Tdrkh – Tudor and KH domain containing in Rattus norvegicus

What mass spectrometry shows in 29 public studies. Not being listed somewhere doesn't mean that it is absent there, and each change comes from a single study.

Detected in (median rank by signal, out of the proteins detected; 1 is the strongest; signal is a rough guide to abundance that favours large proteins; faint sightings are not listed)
spermatocytes; no. 560 of 4300 (1 study)
spermatids; no. 850 of 4200 (1 study)
testis; no. 1200 of 4400 (2 studies, 900 to 1500)
cultured neuronal cells; no. 1500 of 6300 (1 study)
Sertoli cells; no. 1300 of 4400 (1 study)
PC12 cells; no. 1300 of 3600 (1 study)
neurointermediate lobe of pituitary; no. 1900 of 7400 (2 studies, 1500 to 2400)
nucleus accumbens; no. 1900 of 5900 (2 studies, 1200 to 2600)
R28 cells; no. 1700 of 4200 (1 study)
hippocampus; no. 2200 of 6800 (4 studies, 2000 to 3300)
cortical neurons; no. 2000 of 4700 (1 study)
spinal cord; no. 2400 of 6700 (2 studies, 1800 to 3100)
thymus; no. 1900 of 3800 (1 study)
INS-1E cells; no. 3100 of 10000 (1 study)
medial amygdala; no. 2200 of 4500 (1 study)
brain; no. 2500 of 6100 (2 studies, 2300 to 2800)
INS-1 cells; no. 2500 of 5000 (1 study)
frontal cortex; no. 2700 of 5800 (2 studies, 2200 to 3200)
oligodendrocyte precursor cells; no. 2100 of 3400 (1 study)
right atrium; no. 3100 of 5700 (1 study)
left atrium; no. 3000 of 5600 (1 study)
cerebellum molecular layer; no. 3100 of 5100 (1 study)
cerebellar white matter; no. 3400 of 4900 (1 study)

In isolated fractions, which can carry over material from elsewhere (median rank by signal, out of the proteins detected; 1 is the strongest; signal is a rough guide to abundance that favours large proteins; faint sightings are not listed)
frontal cortex, synaptosomes; no. 1400 of 6700 (1 study)
INS-1E cells, membranes; no. 1600 of 9300 (1 study)
INS-1E cells, nucleus; no. 2400 of 9300 (1 study)

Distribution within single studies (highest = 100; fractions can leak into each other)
right atrium 100, left atrium 94, right ventricle 17, left ventricle 17
testis 100
fractions of INS-1E cells: membranes 100, nucleus 60, whole 41

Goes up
Tbx18 transduction vs GFP transduction [neonatal rat ventricular myocytes in culture]: 1.4× (n=5)

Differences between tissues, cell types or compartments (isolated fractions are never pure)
membrane fraction vs total lysate [Rattus norvegicus INS-1E cells]: 1.8× higher (n=3)
left atrium vs left ventricle [heart tissue of rats]: 5.6× higher (n=3)
right atrium vs right ventricle [heart tissue of rats]: 5.8× higher (n=3)